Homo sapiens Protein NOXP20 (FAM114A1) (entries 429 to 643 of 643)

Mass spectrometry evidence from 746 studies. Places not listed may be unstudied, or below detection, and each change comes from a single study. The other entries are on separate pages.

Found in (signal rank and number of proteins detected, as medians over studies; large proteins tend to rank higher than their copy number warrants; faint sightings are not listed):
NB1 cells [rank 4000 of 8300 (2 studies, 3100 to 4900)]
SCaBER cells [rank 3200 of 5400 (1 study)]
A2780 cells [rank 3800 of 7300 (1 study)]
A431 cells [rank 3900 of 8000 (2 studies, 3900 to 4000)]
RH36 cells [rank 2900 of 4300 (1 study)]
cortical organoids [rank 3100 of 4800 (1 study)]
patient-derived tumoroids [rank 3700 of 6600 (1 study)]
cultured cancer cells [rank 4200 of 8300 (1 study)]
bronchoalveolar lavage fluid [rank 3100 of 4600 (1 study)]
HaCaT cells [rank 4200 of 8400 (3 studies, 3700 to 5000)]
left ventricle [rank 3700 of 6200 (3 studies, 2500 to 4100)]
gastric cancer cell lines [rank 4100 of 7500 (1 study)]
IGROV1 cells [rank 3400 of 5200 (1 study)]
OECM-1 cells [rank 3900 of 6700 (1 study)]
cardiac organoids [rank 3900 of 6600 (1 study)]
HEK293 cells [rank 4000 of 6900 (8 studies, middle half 2600 to 5000)]
iPSC-derived cardiac cells [rank 4000 of 6800 (1 study)]
THP-1 macrophages (Homo sapiens with Vaccinia virus) [rank 4100 of 7200 (1 study)]
VCaP cells [rank 3900 of 6300 (2 studies, 3200 to 4600)]
HaCaT cells (Homo sapiens with Human alphaherpesvirus 1) [rank 4000 of 6600 (1 study)]
NCI-H929 cells [rank 4600 of 8500 (1 study)]
iPSC-derived macrophages [rank 4200 of 7200 (2 studies, 3600 to 4900)]
embryonic stem cells [rank 4500 of 8100 (2 studies, 4200 to 4800)]
HEK293T cells [rank 4000 of 6300 (5 studies, 2500 to 6100)]
iPSC-derived cardiomyocytes [rank 4100 of 6400 (4 studies, 1900 to 6700)]
myocardium [rank 4000 of 6000 (1 study)]
HT-29 cells [rank 4700 of 8300 (4 studies, 4300 to 4900)]
SH-SY5Y cells [rank 4700 of 8400 (5 studies, 2500 to 5700)]
A375R cells [rank 3900 of 5600 (1 study)]
neural progenitor cells [rank 4000 of 5700 (1 study)]
cervical squamous cell carcinoma cells [rank 4200 of 6300 (1 study)]
SK-MEL-147 cells [rank 4700 of 8000 (1 study)]
NCI-H660 cells [rank 5200 of 9500 (1 study)]
N/TERT-1 keratinocytes [rank 4500 of 6900 (1 study)]
SW480 cells [rank 5100 of 8800 (2 studies, 4000 to 6300)]
iPSC-derived neural cells [rank 5000 of 8300 (1 study)]
D283 Med cells [rank 5500 of 9600 (1 study)]
293T cells (Homo sapiens with Severe acute respiratory syndrome coronavirus 2) [rank 4900 of 7600 (1 study)]
293T cells [rank 5000 of 7600 (1 study)]
Merkel cell carcinoma xenograft tumor (Homo sapiens with Mus musculus) [rank 6000 of 11000 (1 study)]
induced pluripotent stem cells [rank 5200 of 7800 (3 studies, 4100 to 5300)]
OV231 cells [rank 5000 of 7200 (1 study)]

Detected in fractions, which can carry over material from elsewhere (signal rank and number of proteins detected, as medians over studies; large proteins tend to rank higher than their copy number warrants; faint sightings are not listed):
fibroblasts, cytosol [rank 160 of 6100 (1 study)]
PC-3 cells, extracellular vesicles [rank 130 of 3600 (1 study)]
fibroblasts, cytosol (Homo sapiens with Murine respirovirus) [rank 190 of 5900 (1 study)]
engineered vascular tissue, soluble extract [rank 720 of 8100 (1 study)]
seminal plasma, extracellular vesicles [rank 500 of 2200 (1 study)]
MDA-MB-231 cells, cytosol [rank 690 of 4200 (1 study)]
LNCaP cells, extracellular vesicles [rank 680 of 3800 (1 study)]
IMR-90 cells, soluble fraction [rank 1100 of 7100 (1 study)]
fibroblasts, organelles (Homo sapiens with Murine respirovirus) [rank 1100 of 6700 (1 study)]
foreskin fibroblasts, cytoplasm [rank 1100 of 5900 (1 study)]
MDA-MB-231 cells, nucleus [rank 1100 of 4600 (1 study)]
fibroblasts, organelles [rank 1300 of 6700 (1 study)]

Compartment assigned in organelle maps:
cytosol [U2OS cells, NCI-H727 cells, HFFF2 cells, HEK293 cells, SGBS adipocytes, SGBS preadipocytes, CFBE41o- cells, A549 cells]
cytoplasm [MRC-5 cells, fibroblasts, liver]

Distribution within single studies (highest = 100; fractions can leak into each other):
thyroid cancer cells 100, kidney cancer cell lines 91, soft tissue cancer cell lines 72, pleura cancer cell lines 68, down to haematopoietic and lymphoid cancer cell lines 9
RERF-LC-KJ cells 100, ABC-1 cells 54, PC-3 cells 13
HCC70 cells 100, BT-549 cells 87, HCC1569 cells 52, HCC1937 cells 43, down to SK-BR-3 cells 12
HCC1419 cells 100, HCC38 cells 94, MDA-MB-157 cells 87, HCC1143 cells 63, down to CAL-51 cells 31
MDA-MB-231 cells 100, SUM185PE cells 71, BT-549 cells 58, MDA-MB-468 cells 53, down to MDA-MB-453 cells 23
hepatic stellate cells 100, hepatocytes 57, liver sinusoidal endothelial cells 43
foreskin fibroblasts 100, induced pluripotent stem cells 14, embryoid bodies 13
foreskin fibroblasts 100, embryoid bodies 19, embryonic stem cells 16
foreskin fibroblasts 100, embryoid bodies 26, embryonic stem cells 16
MDA-MB-415 cells 100, HCC1937 cells 46, BT-20 cells 45, T47D cells 34, down to MCF7 cells 7
SK-MEL-1 cells 100, RPMI-7951 cells 45, A375 cells 44, G-361 cells 30, down to SH-4 cells 23
foreskin fibroblasts 100, 2102Ep cells 8
HFE cells 100, MKN cells 40, NUGC cells 29
fractions of trophectoderm stem cells: whole 100, extracellular vesicles 42, nanovesicles 3
adipocytes 100, white adipose tissue 56, stromal vascular fraction 30
RPE1 cells 100, U2OS cells 32, HCT116 cells 15, HEK293T cells 3
SNU-387 cells 100, HLE cells 69, HLF cells 53, Huh7 cells 44, down to HuH-1 cells 20
SK-MEL-2 cells 100, NCI-H2030 cells 81, NCI-H1975 cells 71, BLM cells 67, down to K562 cells 7
AsPC-1 cells 100, HPAC cells 48, PANC-1 cells 29, Panc 10.05 cells 23, down to MIA PaCa-2 cells 19
SNU-387 cells 100, HLE cells 68, HLF cells 53, Huh7 cells 44, down to HuH-1 cells 20
pancreatic stellate cells 100, PANC-1 and stellate cell co-culture 66, PANC-1 cells 33
SK-OV-3 cells 100, ES-2 cells 95, KURAMOCHI cells 77, OVSAHO cells 48, down to IGROV1 cells 33
MDA-MB-231 cells 100, BT-549 cells 42, MCF10A cells 11
fractions of aorta: anion exchange early peak 100, anion exchange late peak 23, whole extract 11

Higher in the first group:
gefitinib (48 h) vs untreated, both with control siRNA — human A431 epidermoid carcinoma cells — 1.3x (n=3)
triple-negative breast tumor vs matched adjacent non-tumor tissue — surgically resected breast tissue from patients with triple-negative breast cancer — 1.9x (n=9)
BT-549 triple-negative breast cancer cells vs non-tumorigenic MCF-10A cells — human BT-549 breast cancer cells vs human MCF-10A breast epithelial cells — 4x (n=9)
SARS-CoV-2 infection (24 h) vs mock — human Calu-3 cells — 1.6x (n=3)
differentiated cells vs stem cells — differentiated epithelial cells of human colon organoids grown in vitro vs stem cells of human colon organoids grown in vitro — 2.1x (n=3)
goblet cells vs stem cells — goblet cells of human colon organoids grown in vitro vs stem cells of human colon organoids grown in vitro — 1.6x (n=3)
IKKα knockout vs wild type — human colorectal cancer patient-derived organoid cells — 2x (n=3)
embryoid body differentiation vs undifferentiated stem cells — embryoid bodies differentiated from human HS980 embryonic stem cells vs human HS980 embryonic stem cells — 1.6x (n=3)
YRDC knockdown vs control knockdown, both in high threonine medium — human GSC456 glioblastoma stem cells — 1.8x (n=4)
chloroquine vs untreated — human Hap1 cells — 2.5x (n=2)
AOX expression in COX6B1 knockout vs COX6B1 knockout — human HEK293 cells — 1.6x (n=3)
ATP5F1B knockout vs wild type — human HEK293 cells — quantified only in ATP5F1B KO (n=3)
chronic heat stress 39 °C for 4 days vs 37 °C, wild type — human HEK293T cells — 1.6x (n=3)
chronic heat stress 39 °C for 4 days vs 37 °C, Hsp90α knockout — human HEK293T cells — 2.6x (n=3)
chronic heat stress 39 °C for 4 days vs 37 °C, Hsp90β knockout — human HEK293T cells — 2.3x (n=3)
miR-34a vs negative control siRNA — human HEK293T cells — 1.4x (n=5)
abasic-modified miR-34a vs negative control siRNA — human HEK293T cells — 1.4x (n=5)
induced hepatocytes vs iPSCs, both control — induced hepatocytes differentiated from human iPSCs in culture vs human induced pluripotent stem cells — 7.6x (n=5)
day 60 vs day 5 of maturation, wild type — human iPSC-derived cardiomyocytes — 4x (n=3)
day 60 vs day 5 of maturation, cTnC D65A mutant — human iPSC-derived cardiomyocytes — 1.8x (n=3)
iPSC-derived endothelial cells (day 21) vs undifferentiated iPSCs — human iPSC-derived endothelial cells vs human induced pluripotent stem cells — 71x (n=3)
day 17 of differentiation vs day 0 — human induced pluripotent stem cells differentiated into keratinocytes in culture — 12x (n=5)
day 11 of differentiation vs day 0 iPSCs — human Ff-I01 iPSCs differentiated into hepatocyte-like cells in 2D culture — 2.6x (n=3)
day 13 of differentiation vs day 0 iPSCs — human Ff-I01 iPSCs differentiated into hepatocyte-like cells in 2D culture — 4.7x (n=3)
day 17 of differentiation vs day 0 iPSCs — human Ff-I01 iPSCs differentiated into hepatocyte-like cells in 2D culture — 4.8x (n=2)
day 21 of differentiation vs day 0 iPSCs — human Ff-I01 iPSCs differentiated into hepatocyte-like cells in 2D culture — 11x (n=3)
pitavastatin (24 h) vs DMSO, in BRAF-inhibitor resistant cells — human K029A melanoma cells — 1.6x (n=3)
pitavastatin (24 h) vs DMSO, in LacZ-expressing cells — chronically BRAF-inhibitor adapted human K029A melanoma cells — 1.4x (n=3)
CDS2 knockout vs control sgRNA — human K562 leukemia cells — 2.6x (n=4)
day 34 vs day 22 of differentiation — kidney organoids differentiated from human induced pluripotent stem cells — 1.9x (n=3)
hepatocellular carcinoma vs intrahepatic cholangiocarcinoma on normal liver — fresh-frozen tumour tissue from patients with liver or bile duct cancers — 10x (n=6)
LNCaP prostate cancer cells vs benign RWPE-1 cells, both in MEM — human LNCaP prostate cancer cells vs human RWPE-1 benign prostate epithelial cells — 1.8x (n=3)
10 nM R1881 vs ethanol vehicle — human LNCaP cells grown in charcoal-stripped serum medium — 1.7x (n=3)
TGF-β1 (10 days) vs untreated — human MCF10A cells — 4.7x (n=2)
palbociclib (7 days) vs DMSO, in serum-containing medium — human MDA-MB-231 breast cancer cells — 2.6x (n=2)
palbociclib (7 days) vs DMSO, serum-free medium for the last 24 h — human MDA-MB-231 breast cancer cells — 2x (n=3)
MDA-MB-231 triple-negative breast cancer cells vs non-tumorigenic MCF-10A cells — human MDA-MB-231 breast cancer cells vs human MCF-10A breast epithelial cells — 9.2x (n=9)
doxycycline-induced CDS2 knockout vs DMSO vehicle — human OMM2.5 uveal melanoma cells expressing Cas9 with a doxycycline-inducible CDS2 sgRNA — 1.5x (n=3)
JWJ-01-306 (5 days) vs DMSO — human pancreatic ductal adenocarcinoma cells — 2x (n=3)
sotorasib plus JWJ-01-306 vs sotorasib alone (5 days) — human pancreatic ductal adenocarcinoma cells — 1.8x (n=3)
day 59 duct-like organoids vs day 13 pancreatic progenitors — pancreatic cells differentiated in vitro from human embryonic stem cell line HUES8 — 1.3x (n=3)
PC3 prostate cancer cells vs benign RWPE-1 cells, both in MEM — human PC3 prostate cancer cells vs human RWPE-1 benign prostate epithelial cells — 3.6x (n=3)
day 8 vs day 0 of neuronal induction, 2D culture — human ReNcell neural stem cells differentiated into neurons — 1.4x (n=2)
10 µM TBBPA vs DMSO (8 days) — in vitro differentiated human SGBS adipocytes — 1.9x (n=4)
FT671 vs DMSO, undifferentiated — human SH-SY5Y neuroblastoma cells — 2.3x (n=3)
3D culture vs 2D culture — human SK-HEP-1 hepatocellular carcinoma cells — 1.7x (n=4)
500 nM decitabine vs untreated — human SKOV3-IP1 ovarian cancer cells — 1.6x (n=3)
hypoxia vs normoxia, both at pH 6.4 — human SW1222 colorectal cancer cells — 2.9x (n=3)
acidic pH 6.4 vs pH 7.4, both in hypoxia — human SW1222 colorectal cancer cells — 4.1x (n=3)
GRASP55 knockout vs wild type — secreted proteins in culture medium of human WI-26 fibroblasts — 2.1x (n=4)

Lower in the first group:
HIV-1 and SARS-CoV-2 co-infection vs mock — primary human brain astrocytes cultured from healthy cortical tissue — 1.7x (n=3)
adipogenic differentiation (14 days) vs undifferentiated — human bone marrow-derived mesenchymal stromal cells expanded in culture — 2.9x (n=5)
INCB054329 vs vehicle in DSP-corrected organoids — human pluripotent stem cell-derived cardiac organoids (DM-matured) with corrected DSP gene — 3x (n=4)
14 days of differentiation (PBS) vs undifferentiated — human neural stem cells differentiated in culture for 14 days vs human neural stem cells in culture — quantified only in undifferentiated (n=3)
30 days of differentiation vs undifferentiated stem cells — human neocortex-derived neuroepithelial stem cell cultures — 2.5x (n=3)
60 days of differentiation vs undifferentiated stem cells — human neocortex-derived neuroepithelial stem cell cultures — 2.6x (n=3)
90 days of differentiation vs undifferentiated stem cells — human neocortex-derived neuroepithelial stem cell cultures — 2.3x (n=3)
120 days of differentiation vs undifferentiated stem cells — human neocortex-derived neuroepithelial stem cell cultures — 2.7x (n=2)
Barrett's esophagus vs normal esophagus — esophageal biopsies from humans — 3.4x (n=5)
BRG1 knockout after 8 months vs early time point — human HCT116 colorectal cancer cells — 1.4x (n=2)
HNF4A DNA-binding domain deletion vs wild type, at day 9 — hepatic progenitor cells (day 9 of differentiation) derived from human embryonic stem cells — 2.3x (n=4)
HNF4A DNA-binding domain deletion vs wild type, at day 16 — immature hepatocytes (day 16 of differentiation) derived from human embryonic stem cells — 1.7x (n=4)
acetaminophen vs DMSO vehicle — human HepG2 hepatoma cells — 1.6x (n=3)
HCMV infection (48 h) vs mock, in wild-type cells — human HFF-1 foreskin fibroblasts — 1.5x (n=4)
HCMV infection (72 h) vs mock, in wild-type cells — human HFF-1 foreskin fibroblasts — 2.1x (n=4)
HCMV infection (72 h) vs mock, in ZAP knockout cells — human HFF-1 foreskin fibroblasts — 1.8x (n=4)
PRDX6 siRNA vs non-targeting siRNA, in senescent cells — ionizing radiation-induced senescent human hTERT RPE-1 cells — 1.6x (n=8)
day 4 vs day 0 of neuronal differentiation — H9 human embryonic stem cells differentiating into induced neurons by NGN2 induction — 1.7x (n=2)
day 6 vs day 0 of neuronal differentiation — H9 human embryonic stem cells differentiating into induced neurons by NGN2 induction — 1.9x (n=2)
day 8 vs day 0 of neuronal differentiation — H9 human embryonic stem cells differentiating into induced neurons by NGN2 induction — 1.3x (n=2)
day 10 vs day 0 of neuronal differentiation — H9 human embryonic stem cells differentiating into induced neurons by NGN2 induction — 1.3x (n=2)
day 12 vs day 0 of neuronal differentiation — H9 human embryonic stem cells differentiating into induced neurons by NGN2 induction — 1.4x (n=2)
iPSC 201B7 vs parental dermal fibroblasts — human induced pluripotent stem cells 201B7 vs human dermal fibroblasts HDF1388 in culture — 40x (n=3)
aneurysm tissue without thrombus vs control aorta — infrarenal abdominal aorta tissue from human adults — 4.1x (n=5)
passage 0 vs day 17 of differentiation — human induced pluripotent stem cells differentiated into keratinocytes in culture — 1.5x (n=5)
pitavastatin plus GGPP vs pitavastatin alone, in BRAF-inhibitor resistant cells — human K029A melanoma cells — 1.6x (n=3)
differentiation day 2 (48 h) vs proliferating myoblasts (day -1) — immortalized human KM155C25 skeletal muscle satellite cells — 1.3x (n=3)
hepatocellular carcinoma tumor vs adjacent non-tumorous liver — immune cell-depleted cell pellets (tumor, hepatocyte and stromal cells) from liver tissue of patients with hepatocellular carcinoma — 1.6x (n=29)
severe alcohol-related hepatitis vs healthy liver — RIPA-soluble protein fraction of human liver tissue — 1.5x (n=11)
large cell neuroendocrine carcinoma vs adenocarcinoma — early-stage non-small cell lung cancer tumours — 1.4x (n=10)
tamoxifen-resistant (TAMR) cells with 4-hydroxytamoxifen vs parental cells in normal medium — human MCF7 breast cancer cells — 2.1x (n=3)
formalin-fixed paraffin-embedded vs fresh frozen preservation — WHO grade I meningioma tumour tissue from patients — 1.5x (n=8)
JNJ-64619178 plus indisulam (96 h) vs DMSO — human PSN1 pancreatic cancer cells — 1.8x (n=8)
day 18 vs day 0 of neuronal induction, 3D culture — human ReNcell neural stem cells differentiated into neurons — 1.4x (n=2)
rosiglitazone vs DMSO (4 days) — in vitro differentiated human SGBS adipocytes — 2.1x (n=4)
10 µM TBBPS vs DMSO (4 days) — in vitro differentiated human SGBS adipocytes — 2.4x (n=4)
rosiglitazone vs DMSO (8 days) — in vitro differentiated human SGBS adipocytes — 1.6x (n=3)
10 µM TCBPS vs DMSO (8 days) — in vitro differentiated human SGBS adipocytes — 2x (n=4)
4 days vs 0 min of differentiation — human pluripotent stem cells differentiating into cerebral organoids — 1.7x (n=4)
MZ1-resistant vs parental — human SUM159 breast cancer cells — 1.6x (n=4)
MVA infection (12 h) vs mock-infected (12 h) — PMA-differentiated human THP-1 macrophages — 1.3x (n=2)
CPSF6 knockdown vs non-silencing control, both at 37 °C — human U-2 OS osteosarcoma cells — 2.6x (n=4)
CPSF6 knockdown vs non-silencing control, both at 32 °C — human U-2 OS osteosarcoma cells — 3.5x (n=4)
CPSF6 knockdown vs non-silencing control, both at 39 °C — human U-2 OS osteosarcoma cells — 2.1x (n=4)
32 °C vs 37 °C in non-silencing control cells — human U-2 OS osteosarcoma cells — 1.6x (n=4)
32 °C vs 37 °C in CPSF6 knockdown cells — human U-2 OS osteosarcoma cells — 2.1x (n=4)
FAM114A1 and FAM114A2 double knockout vs wild type — human U2OS cells — 2.4x (n=2)
etoposide-resistant WERI-ETOR vs parental WERI-RB1 — human WERI-RB1 retinoblastoma cells — 1.8x (n=5)

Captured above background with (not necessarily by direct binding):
IFNAR1-TurboID vs Lyn11-GFP-TurboID, both with IFN-α2 for 60 min — streptavidin pull-downs of biotinylated proteins from human MRC-5/hTERT lung fibroblasts expressing TurboID fusions — 3.1x (n=3)
IFNAR2-TurboID vs Lyn11-GFP-TurboID, both with IFN-α2 for 60 min — streptavidin pull-downs of biotinylated proteins from human MRC-5/hTERT lung fibroblasts expressing TurboID fusions — 4.5x (n=3)

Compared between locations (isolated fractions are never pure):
embryonal carcinoma cells vs foreskin fibroblasts — Homo sapiens — 12x lower (n=3)
primary adipocytes vs stromal vascular fraction — Homo sapiens — 3.3x higher (n=7)
anion exchange early peak vs protein extract — guanidine-HCl extracts of thoracic aortic aneurysm tissue from patients — 7.7x higher (n=3)
heparin cation exchange peak vs protein extract — guanidine-HCl extracts of thoracic aortic aneurysm tissue from patients — quantified only in Protein extract (n=4)
cancer-associated fibroblasts vs cancer cell lines — Homo sapiens — 4.7x higher (n=3)
cultured fibroblasts vs cultured keratinocytes — Homo sapiens — 3.7x higher (n=5)
embryonic stem cells vs foreskin fibroblasts — Homo sapiens — quantified only in Fibroblasts (n=3)
fibroblasts vs embryonic stem cells — Homo sapiens — 3.7x higher (n=3)
fibroblasts vs iPSCs — Homo sapiens — 7.3x higher (n=3)
foreskin fibroblasts vs H9 embryonic stem cells — Homo sapiens — 6.3x higher (n=3)
foreskin fibroblasts vs HS980 embryonic stem cells — Homo sapiens — 6.1x higher (n=3)
nuclear vs cytoplasmic fraction, mock-infected — Homo sapiens foreskin fibroblasts — 5.6x lower (n=3)
hepatic stellate cells vs hepatocytes — Homo sapiens — 1.9x higher (n=3)
HUVECs vs iPSCs — Homo sapiens — 49x higher (n=3)
KURAMOCHI vs OVSAHO cells — Homo sapiens — 1.5x higher (n=6)
KURAMOCHI vs CAOV3 cells — Homo sapiens — 2.1x higher (n=6)
MoVes vs small EVs — extracellular vesicles from human MDA-MB-231 breast cancer cells — 1.7x higher (n=3)
ductal organoids vs exocrine tissue — Homo sapiens — 2.7x higher (n=2)
islets vs exocrine tissue, non-pregnant — Homo sapiens — 1.6x lower (n=6)
stroma vs tumor epithelium — Homo sapiens — 1.7x higher (n=15)
extruded nanovesicles vs whole cell lysate — Homo sapiens trophectoderm stem cells — 43x lower (n=5)
extracellular vesicles vs whole cell lysate — Homo sapiens trophectoderm stem cells — 2x lower (n=6)
whole adipose tissue vs stromal vascular fraction — Homo sapiens — 1.9x higher (n=7)

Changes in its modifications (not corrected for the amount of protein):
S120 phosphorylation (Q8IWE2): MRTX1257 (24 h) vs DMSO — human SW837 colorectal cancer cells — 1.4x lower (n=4)
S196 phosphorylation (Q8IWE2): hydrocortisone (2.75 µM, 48 h) vs vehicle — human H1944 lung adenocarcinoma cells grown after hormone deprivation — 2.9x lower (n=3)
S196 phosphorylation (Q8IWE2): 500 nM HSND80 (4 h) vs DMSO — human MDA-MB-231 breast cancer cells — 3.8x lower (n=4)
S196 phosphorylation (Q8IWE2): cisplatin for 24 h vs untreated, V5 control cells — human OVCAR5 ovarian cancer cells — quantified only in V5 cisplatin 24h (n=4)
S196 phosphorylation (Q8IWE2): 2 µM rosiglitazone vs solvent control — differentiated human SGBS adipocytes at day 12 — quantified only in solvent (n=4)
S196 phosphorylation (Q8IWE2): ETC-159 (56 h) vs vehicle — orthotopic xenograft tumours of human HPAF-II pancreatic cancer cells in NSG mice — 2x higher (n=5)
S2 phosphorylation (Q8IWE2): MRTX1257 (72 h) vs DMSO — human NCI-H358 lung cancer cells — 1.3x higher (n=4)
S200 phosphorylation (Q8IWE2): 10 µM ALGERNON (72 h) vs untreated — human U251 glioblastoma cells — 1.6x higher (n=4)
S245 phosphorylation (Q8IWE2): 10% serum (10 min) vs untreated — human cardiac myocytes (HCM) in culture — 2.2x higher (n=4)
S261 phosphorylation (Q8IWE2): 10% serum (10 min) vs untreated — human ML-1 cells — 1.6x higher (n=4)
S261 phosphorylation (Q8IWE2): DYRK1B-SFB overexpression (doxycycline, 36 h) vs DYRK1B control line — human RPE1 epithelial cells — 3.2x higher (n=2)
T282 phosphorylation (Q8IWE2): 10% serum (10 min) vs untreated — human cardiac myocytes (HCM) in culture — 2x lower (n=4)